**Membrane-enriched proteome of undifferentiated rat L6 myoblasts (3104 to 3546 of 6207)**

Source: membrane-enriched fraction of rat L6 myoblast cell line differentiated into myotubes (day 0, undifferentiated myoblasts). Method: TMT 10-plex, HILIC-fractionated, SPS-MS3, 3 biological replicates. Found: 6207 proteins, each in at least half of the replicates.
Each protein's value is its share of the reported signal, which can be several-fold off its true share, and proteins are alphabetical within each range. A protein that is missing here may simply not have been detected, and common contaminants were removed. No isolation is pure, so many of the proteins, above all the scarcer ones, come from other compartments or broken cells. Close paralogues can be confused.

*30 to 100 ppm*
Gene	Protein name
2310067B10Rik	Protein 2310067B10Rik
A0A0G2JWZ2	Amine oxidase
Aass	Alpha-aminoadipic semialdehyde synthase, mitochondrial
Aatf	Protein AATF
Abcb1	ATP-dependent translocase ABCB1
Abcc5	ATP-binding cassette sub-family C member 5
Abhd1	Protein ABHD1
Abhd14a	Protein ABHD14A
Abr	Active breakpoint cluster region-related protein
Acads	Isoform of P15651, Acetyl-Coenzyme A dehydrogenase, short chain, isoform CRA_a
Acot7	Cytosolic acyl coenzyme A thioester hydrolase
Adgrl1	Adhesion G protein-coupled receptor L1
Adh5	Alcohol dehydrogenase class-3
Adprh	ADP-ribosylhydrolase ARH1
Aimp2	Aminoacyl tRNA synthase complex-interacting multifunctional protein 2
Alg13	UDP-N-acetylglucosamine transferase subunit ALG13
Alg8	Protein Alg8
Ank2	Protein Ank2
Anp32b	Acidic leucine-rich nuclear phosphoprotein 32 family member B
Ap1ar	Protein Ap1ar
Apaf1	Isoform of Q9EPV5, Apoptotic protease-activating factor 1
Apbb1	Amyloid beta precursor protein binding family B member 1
Arf2	ADP-ribosylation factor 2
Arfgap3	ADP-ribosylation factor GTPase-activating protein 3
Arfip1	Isoform of Q9JHU5, ADP-ribosylation factor interacting protein 1, isoform CRA_b
Arhgap35	Isoform of P81128, Rho GTPase-activating protein 35
Armc6	Armc6 protein
Arpc4	Actin related protein 2/3 complex, subunit 4 (Predicted), isoform CRA_a
Aspscr1	Protein Aspscr1
Asun	Protein Asun
Atg2a	Protein Atg2a
Atp5mg	ATP synthase F(0) complex subunit g, mitochondrial
Aven	Apoptosis, caspase activation inhibitor (Predicted), isoform CRA_c
B4galt5	Protein B4galt5
Bak1	BAK protein
Banf1	Barrier-to-autointegration factor
Bcat1	Branched-chain-amino-acid aminotransferase, cytosolic
Bckdk	Branched-chain alpha-ketoacid dehydrogenase kinase
Bin1	Isoform of O08839, Myc box-dependent-interacting protein 1
Bmp2k	Protein Bmp2k
Bnip2	Protein Bnip2
Borcs5	Loss of heterozygosity, 12, chromosomal region 1 homolog (Human)
Bpgm	Phosphoglycerate mutase
Btaf1	Protein Btaf1
C3	Isoform of P01026, Complement C3
Cab39	Protein Cab39
Cacng1	Isoform of P97707, Voltage-dependent calcium channel gamma subunit
Casd1	Protein Casd1
Cav3	Caveolin-3
Cbx1	Protein Cbx1
Cbx5	Cbx5 protein
Ccdc134	Coiled-coil domain-containing protein 134
Ccdc167	Protein Ccdc167
Ccdc25	Coiled-coil domain containing 25 (Predicted)
Cd47	Leukocyte surface antigen CD47
Cdca3	Cell division cycle-associated protein 3
Cdk11b	Isoform of P46892, Cyclin-dependent kinase 11B
Cdk2	Cyclin-dependent kinase 2
Cdk5	Cyclin-dependent kinase 5
Cdkn2aip	CDKN2A-interacting protein
Cdyl	Chromodomain Y-like protein
Celf2	CUGBP Elav-like family member 2
Cherp	Calcium homeostasis endoplasmic reticulum protein (Predicted)
Chm	Isoform of P37727, Rab proteins geranylgeranyltransferase component A 1
Chuk	Conserved helix-loop-helix ubiquitous kinase (Predicted)
Clpb	Isoform of Q9WTT2, Caseinolytic peptidase B protein homolog
Clu	Isoform of P05371, Clusterin
Cmss1	Protein CMSS1
Cmtm4	Protein Cmtm4
Cnot11	CCR4-NOT transcription complex subunit 11
Cnpy2	Canopy 2 homolog (Zebrafish)
Cnpy3	Protein Cnpy3
Cog6	Conserved oligomeric Golgi complex subunit 6
Col4a2	Protein Col4a2
Coq8b	Atypical kinase COQ8B, mitochondrial
Coq9	Ubiquinone biosynthesis protein COQ9, mitochondrial
Coro1a	Coronin-1A
Cpne1	Copine-1
Cpsf1	Cpsf1 protein
Cpsf6	Cleavage and polyadenylation specific factor 6, 68kDa (Predicted), isoform CRA_b
Cpt1c	Palmitoyl thioesterase CPT1C
Csk	Tyrosine-protein kinase CSK
Csnk2b	Casein kinase II subunit beta
Ctbs	Di-N-acetylchitobiase
Ctnnbl1	Beta-catenin-like protein 1
Cul4a	Protein Cul4a
Cwc22	Protein Cwc22
Cyp46a1	Cyp46a1 protein
Dact3	Protein Dact3
Dazap1	DAZ associated protein 1
Dcbld2	Isoform of Q91ZV2, Discoidin, CUB and LCCL domain-containing protein 2
Ddx18	DEAD (Asp-Glu-Ala-Asp) box polypeptide 18
Ddx23	DEAD (Asp-Glu-Ala-Asp) box polypeptide 23 (Predicted), isoform CRA_b
Ddx56	DEAD (Asp-Glu-Ala-Asp) box polypeptide 56
Degs1	Sphingolipid delta(4)-desaturase DES1
Dennd5a	DENN domain-containing protein 5A
Deptor	Protein Deptor
Dgcr2	Protein Dgcr2
Dhx33	DEAH (Asp-Glu-Ala-His) box polypeptide 33 (Predicted)
Dido1	Protein Dido1
Dlgap4	Isoform of P97839, Discs, large homolog-associated protein 4 (Drosophila)
Dnaja4	DnaJ (Hsp40) homolog, subfamily A, member 4
Dnajc15	DnaJ (Hsp40) homolog, subfamily C, member 15 (Predicted), isoform CRA_a
Dnajc19	Protein Dnajc19
Dnm1	Dynamin-1
Dpagt1	Dolichyl-phosphate (UDP-N-acetylglucosamine) N-acetylglucosaminephosphotransferase 1 (GlcNAc-1-P transferase)
Dpp9	Protein Dpp9
Drg1	Developmentally regulated GTP binding protein 1
Dusp27	Protein Dusp27
Ech1	Delta(3,5)-Delta(2,4)-dienoyl-CoA isomerase, mitochondrial
Echdc1	Ethylmalonyl-CoA decarboxylase
Eci1	Enoyl-CoA delta isomerase 1, mitochondrial
Edc3	Protein Edc3
Efcab14	Protein Efcab14
Efnb2	Ephrin B2
Eif2ak3	Eukaryotic translation initiation factor 2-alpha kinase 3
Eif2b5	Translation initiation factor eIF2B subunit epsilon
Eloc	Elongin-C
Elp5	Isoform of Q6IUP3, Elongator complex protein 5
Emp3	Epithelial membrane protein 3
Eny2	Transcription and mRNA export factor ENY2
Ep400	Protein Ep400
Epdr1	Mammalian ependymin-related protein 1
Eps15	Protein Eps15
Ero1a	Isoform of Q8R4A1, ERO1-like protein alpha
Etfb	Electron transfer flavoprotein subunit beta
Exoc8	Exocyst complex component 8
Fads2	Acyl-CoA 6-desaturase
Fahd1	Oxaloacetate tautomerase FAHD1, mitochondrial
Fam3a	Fam3a protein
Fam65a	Isoform of Q4FZU8, Protein FAM65A
Fam8a1	Protein Fam8a1
Fbxo11	F-box only protein 11
Fhod1	Protein Fhod1
Fitm2	Protein Fitm2
Fkbp15	Peptidyl-prolyl cis-trans isomerase
Fkbp5	FK506 binding protein 5
Focad	Protein Focad
Foxk1	Protein Foxk1
Frs2	Protein Frs2
Fryl	Protein Fryl
Fst	Follistatin
Fuk	Protein Fuk
G4	Uncharacterized protein C6orf47 homolog
Gba	Glucosylceramidase
Gclm	Glutamate--cysteine ligase regulatory subunit
Ggt1	Glutathione hydrolase 1 proenzyme
Gipc1	PDZ domain-containing protein GIPC1
Gng5	Guanine nucleotide-binding protein subunit gamma
Gnl1	Guanine nucleotide-binding protein-like 1
Golga2	Isoform of Q62839, Golgin subfamily A member 2
Got1	Aspartate aminotransferase, cytoplasmic
Gpat3	Glycerol-3-phosphate acyltransferase 3
Gpx1	Glutathione peroxidase 1
Gramd4	Protein Gramd4
Grb2	Growth factor receptor-bound protein 2
Gripap1	GRIP1-associated protein 1
Grpel1	Isoform of P97576, GrpE protein homolog
Gsk3a	Glycogen synthase kinase-3 alpha
Gsto1	Isoform of Q9Z339, Glutathione S-transferase omega 1
Gstz1	Maleylacetoacetate isomerase
Gtf3c2	Protein Gtf3c2
Gtf3c3	General transcription factor IIIC, polypeptide 3, 102kDa (Predicted)
Gtf3c4	Protein Gtf3c4
Gtf3c5	General transcription factor IIIC, polypeptide 5
Gypc	Glycophorin-C
Hat1	Histone acetyltransferase type B catalytic subunit
Hdgf	Hepatoma-derived growth factor
Hmgcs1	Hydroxymethylglutaryl-CoA synthase, cytoplasmic
Hnrnpab	Isoform of Q9QX81, CArG-binding factor A
Hnrnph3	Heterogeneous nuclear ribonucleoprotein H3 (2H9) (Predicted), isoform CRA_c
Homer3	Homer protein homolog 3
Hspa1a	Heat shock 70 kDa protein 1A
Ifitm2	Interferon induced transmembrane protein 2
Ifngr1	Interferon gamma receptor 1
Igfbp4	Insulin-like growth factor-binding protein 4
Igfbp6	Insulin-like growth factor-binding protein 6
Igtp	Protein Igtp
Incenp	Protein Incenp
Inpp5f	Inositol polyphosphate-5-phosphatase F (Predicted), isoform CRA_c
Ints2	Protein Ints2
Ints5	Protein Ints5
Jagn1	Protein jagunal homolog 1
Jsrp1	Protein Jsrp1
Kdm1a	Protein Kdm1a
Khdrbs3	Isoform of Q9JLP1, KH domain-containing, RNA-binding, signal transduction-associated protein 3
Kif13a	Kinesin-like protein
Kif3a	Kinesin-like protein
Kifc1	Kinesin-like protein KIFC1
Klhl41	Kelch-like protein 41
Leng8	Isoform of D3ZX52, Protein Leng8
Lfng	Beta-1,3-N-acetylglucosaminyltransferase lunatic fringe
Llph	Protein Llph
Lmod3	Protein Lmod3
LOC100360573	40S ribosomal protein S12
LOC100910143	Protein LOC100910143
LOC103690005	Protein LOC100911774
LOC684828	Protein LOC684828
Lpp	Lipoma-preferred partner homolog
Lrch1	Lrch1 protein
Lrp12	Protein Lrp12
Lrp6	Protein Lrp6
Lrrc16a	Protein Lrrc16a
M0R6W5	Uncharacterized protein
Maea	E3 ubiquitin-protein transferase MAEA
Manea	Glycoprotein endo-alpha-1,2-mannosidase
Map2k4	Protein Map2k4
Mapre2	Isoform of Q3B8Q0, Protein LOC100911918
Mccc1	Isoform of Q5I0C3, Methylcrotonoyl-CoA carboxylase subunit alpha, mitochondrial
Mccc2	Methylcrotonoyl-CoA carboxylase beta chain, mitochondrial
Mcl1	Induced myeloid leukemia cell differentiation protein Mcl-1 homolog
Mdh1	Malate dehydrogenase, cytoplasmic
Me2	Malic enzyme
Med14	Protein Med14
Mettl9	Protein LOC100362944
MGC95210	Hypothetical LOC287798
Mipep	Isoform of Q01992, Mitochondrial intermediate peptidase
Mob4	MOB-like protein phocein
Morc3	Protein Morc3
Mospd3	Motile sperm domain containing 3
Mpc2	Mitochondrial pyruvate carrier 2
Mrpl16	Large ribosomal subunit protein uL16m
Mrpl43	Mitochondrial ribosomal protein L43 (Predicted), isoform CRA_b
Mrpl50	Mitochondrial ribosomal protein L50 (Predicted)
Mrpl51	Mitochondrial ribosomal protein L51 (Predicted)
Mrpl9	Large ribosomal subunit protein bL9m
Mrps25	Small ribosomal subunit protein mS25
Mrto4	Protein Mrto4
Mtmr6	Phosphatidylinositol-3,5-bisphosphate 3-phosphatase MTMR6
Mtmr9	Myotubularin related protein 9
Myl6	Isoform of Q64119, Protein LOC102551071
Myl6b	Isoform of M0RDP3, Protein Myl6b
Naa35	N-alpha-acetyltransferase 35, NatC auxiliary subunit
Nars2	Protein Nars2
Nasp	Nuclear autoantigenic sperm protein
Ncoa4	Nuclear receptor coactivator 4
Ndfip1	NEDD4 family-interacting protein 1
Ndufa3	Uncharacterized protein
Neu1	Isoform of Q99PW3, Neuraminidase 1
Nfatc2ip	NFATC2-interacting protein
Nherf1	Na(+)/H(+) exchange regulatory cofactor NHE-RF1
Nhlrc3	Protein Nhlrc3
Nkrfl	Protein Nkrfl
Nlgn2	Neuroligin-2
Noc3l	Protein Noc3l
Nol3	Isoform of Q62881, Nucleolar protein 3
Notch1	Neurogenic locus notch homolog protein 1
Nras	GTPase NRas
Ntn4	Protein Ntn4
Nub1	Protein Nub1
Nufip2	Protein LOC687994
Pacs2	Protein Pacs2
Pafah1b2	Platelet-activating factor acetylhydrolase IB subunit alpha2
Pals1	Protein PALS1
Pcbp4	Protein Pcbp4
Pcmt1	Protein-L-isoaspartate(D-aspartate) O-methyltransferase
Pcyt2	Ethanolamine-phosphate cytidylyltransferase
Pelo	Protein pelota homolog
Pex10	Protein Pex10
Pfdn6	H2-K region expressed gene 2, rat orthologue
Pgm2	Pgm2 protein
Phactr2	Isoform of P62025, Phosphatase and actin regulator
Phf2	Protein Phf2
Pigo	Protein Pigo
Pip4k2b	Phosphatidylinositol 5-phosphate 4-kinase type-2 beta
Pip4k2c	Isoform of O88370, Phosphatidylinositol 5-phosphate 4-kinase type-2 gamma
Pkp4	Protein Pkp4
Pld3	5'-3' exonuclease PLD3
Plekhb2	Pleckstrin homology domain containing, family B (Evectins) member 2 (Predicted), isoform CRA_b
Plekhh3	Pleckstrin homology domain-containing family H member 3
Pmpca	Mitochondrial-processing peptidase subunit alpha
Pmpcb	Mitochondrial-processing peptidase subunit beta
Pnmal1	Protein Pnmal1
Pnpt1	Polyribonucleotide nucleotidyltransferase 1
Polr2g	DNA-directed RNA polymerase II subunit RPB7
Polr3a	DNA-directed RNA polymerase
Pomgnt2	Protein O-linked-mannose beta-1,4-N-acetylglucosaminyltransferase 2
Ppm1b	Isoform of P35815, Ppm1b protein
Ppp1r7	Protein phosphatase 1 regulatory subunit 7
Ppp1r9b	Neurabin-2
Ppp2r4	Protein Ppp2r4
Ppp3ca	Protein phosphatase 3 catalytic subunit alpha
Prdm2	Isoform of Q63755, PR domain zinc finger protein 2
Prdx5	Isoform of Q9R063, Peroxiredoxin 5, isoform CRA_c
Prepl	Isoform of Q5HZA6, Prolyl endopeptidase-like
Prkaca	Isoform of P27791, Protein kinase, cAMP-dependent, catalytic, alpha
Prpf39	Protein Prpf39
Prpf4	PRP4 pre-mRNA processing factor 4 homolog (Yeast)
Prpf40a	Pre-mRNA processing factor 40 homolog A (Yeast) (Predicted)
Psmd8	Protein Psmd8
Ptbp3	Isoform of Q9Z118, Polypyrimidine tract-binding protein 3
Ptges2	Prostaglandin E synthase 2 (Predicted), isoform CRA_b
Ptma	Prothymosin alpha
Ptpn14	Protein Ptpn14
Ptpn9	Tyrosine-protein phosphatase non-receptor type 9
Puf60	Poly(U)-binding-splicing factor PUF60
Q5BK39	Transmembrane protein C16orf54 homolog
Qdpr	Dihydropteridine reductase
Rab8b	Isoform of P70550, RAB8B, member RAS oncogene family
Rad23b	UV excision repair protein RAD23 homolog B
Rai1	Protein Rai1
Ranbp3	Protein Ranbp3
Rbbp9	Serine hydrolase RBBP9
Rbm19	Protein Rbm19
Rbms2	Protein Rbms2
Rcn2	Reticulocalbin-2
Rela	Transcription factor p65
Rfx5	Protein Rfx5
RGD1307100	Protein RGD1307100
RGD1307752	Protein RGD1307752
RGD1309821	Protein RGD1309821
RGD1310769	Protein RGD1310769
RGD1311345	Protein RGD1311345
RGD1566320	Protein RGD1566320
RGD1566359	Protein RGD1566359
Rgmb	Protein Rgmb
Rgs12	Isoform of O08774, Regulator of G-protein-signaling 12
Rhbdd3	Rhomboid domain-containing protein 3
Rhoc	Isoform of A0A0G2K6E0, Protein Rhoc
Rhoq	Rho-related GTP-binding protein RhoQ
Ric8a	Chaperone Ric-8A
Ripk3	Receptor-interacting serine/threonine-protein kinase 3
Rnf11l1	Protein Rnf11l2
Rnf13	E3 ubiquitin-protein ligase RNF13
Rnf2	Isoform of Q4KLY4, E3 ubiquitin-protein ligase RING2
Rnf213	Protein Rnf213
Rnf40	E3 ubiquitin-protein ligase BRE1B
Rnft1	Protein Rnft1
Rpa2	Replication protein A 32 kDa subunit
Rragc	Protein Rragc
Runx1	Isoform of Q63046, Runt-related transcription factor 1
Ryk	Protein Ryk
Sart1	U4/U6.U5 tri-snRNP-associated protein 1
Scaf11	Protein LOC688906
Scamp4	Isoform of Q9ET20, Secretory carrier membrane protein 4
Scd1	Acyl-CoA desaturase 1
Sdad1	Protein SDA1 homolog
Sdcbp	Syntenin-1
Sdf2	Protein Sdf2
Serac1	Protein Serac1
Serinc3	Protein Serinc3
Serpinb9	Protein Serpinb9
Serpine2	Isoform of P07092, Glia-derived nexin
Set	Isoform of Q63945, Protein SET
Setd3	Actin-histidine N-methyltransferase
Sf3b5	Protein Sf3b5
Sfxn5	Sideroflexin-5
Shoc2	Leucine-rich repeat protein SHOC-2
Sidt2	Isoform of D3ZEH5, SID1 transmembrane family member 2
Sik3	Protein Sik3
Slc25a16	Isoform of P16261, Graves disease carrier protein
Slc25a19	Mitochondrial thiamine pyrophosphate carrier
Slc25a30	Kidney mitochondrial carrier protein 1
Slc25a32	Protein Slc25a32
Slc25a44	Protein Slc25a44
Slc2a1	Solute carrier family 2, facilitated glucose transporter member 1
Slc2a4	Solute carrier family 2, facilitated glucose transporter member 4
Slc35a5	Protein Slc35a5
Slc35f5	Protein Slc35f5
Slc35f6	Solute carrier family 35 member F6
Slc39a14	Protein Slc39a14
Smad5	Isoform of Q9R1V3, Mothers against decapentaplegic homolog
Smarcb1	Protein Smarcb1
Smc5	Protein Smc5
Snrnp40	Protein Snrnp40
Snx18	Sorting nexin
Snx3	Sorting nexin-3
Snx33	Sorting nexin
Snx5	Sorting nexin-5
Snx9	Sorting nexin
Sorbs2	Isoform of O35413, Sorbin and SH3 domain-containing protein 2
Spg21	Isoform of Q5XIC4, Maspardin
Sphk2	Protein Sphk2
Spry1	Protein Spry1
Sqle	Squalene monooxygenase
Sqstm1	Sequestosome-1
Srgap2	SLIT-ROBO Rho GTPase-activating protein 2
Ssr2	Translocon-associated protein subunit beta
Stag1	Protein Stag1
Stk16	Serine/threonine-protein kinase 16
Stk38l	Protein Stk38l
Stxbp3	Protein Stxbp3
Sugp2	Protein Sugp2
Synj2	Synaptojanin-2
Sypl1	Isoform of A0A0G2KA82, Protein Sypl1
Syt11	Isoform of O08835, Synaptotagmin XI
Tbc1d20	Protein Tbc1d20
Tbc1d2b	Protein Tbc1d2b
Tfip11	Tuftelin-interacting protein 11
Timm17a	Mitochondrial import inner membrane translocase subunit Tim17-A
Tm2d2	TM2 domain-containing protein 2
Tmc6	Transmembrane channel-like protein
Tmco3	Protein Tmco3
Tmem104	Protein Tmem104
Tmem179b	Protein Tmem179b
Tmem205	Protein Tmem205
Tmem38a	Isoform of A6ZIQ8, Transmembrane protein 38a (Predicted), isoform CRA_b
Tmem38b	Trimeric intracellular cation channel type B
Tmtc2	Protein Tmtc2
Tmtc4	Protein Tmtc4
Tnni1	Isoform of P13413, Troponin I, slow skeletal muscle
Tomm34	Mitochondrial import receptor subunit TOM34
Tomm40l	Mitochondrial import receptor subunit TOM40B
Tra2a	Protein Tra2a
Trappc8	Protein Trappc8
Trim25	Protein Trim25
Trim3	Isoform of O70277, Tripartite motif protein 3, isoform CRA_a
Trmt2a	Protein Trmt2a
Tspan3	Tetraspanin
Tsta3	Protein Tsta3
Ttn	Titin
Tubg1	Tubulin gamma-1 chain
Tyms	Thymidylate synthase
Ubl4a	Ubiquitin-like protein 4A
Ubqln2	Protein Ubqln2
Uchl3	Isoform of Q91Y78, Ubiquitin carboxyl-terminal hydrolase
Ufd1	Ubiquitin recognition factor in ER-associated degradation protein 1
Ugcg	Ceramide glucosyltransferase
Uqcrq	Cytochrome b-c1 complex subunit 8
Urb1	Protein Urb1
Urb2	Protein Urb2
Urod	Isoform of P32362, Uroporphyrinogen decarboxylase
Usp11	Ubiquitin carboxyl-terminal hydrolase 11
Usp30	Ubiquitin carboxyl-terminal hydrolase 30
Usp40	Protein LOC100911860
Utp11l	Isoform of Q8R5K5, U3 small nucleolar RNA-associated protein 11
Utp6	Protein Utp6
Vipas39	Isoform of Q5PQN6, RCG20801, isoform CRA_c
Vps36	Isoform of P0C0A2, Vacuolar protein-sorting-associated protein 36
Vps37b	Protein Vps37b
Washc1	WASH complex subunit 1
Wasl	Isoform of O08816, Neural Wiskott-Aldrich syndrome protein
Wdr26	WD repeat-containing protein 26
Wdr43	Protein Wdr43
Wdr48	Protein Wdr48
Wdr91	WD repeat-containing protein 91
Wisp1	Isoform of Q99PP0, WNT1 inducible signaling pathway protein 1, isoform CRA_c
Wnt4	Isoform of Q9QXQ5, Protein Wnt
Yif1a	Protein Yif1a
Ythdc2	Protein Ythdc2
Zbtb20	Protein Zbtb20
Zcchc24	Protein Zcchc24
Zdhhc8	Palmitoyltransferase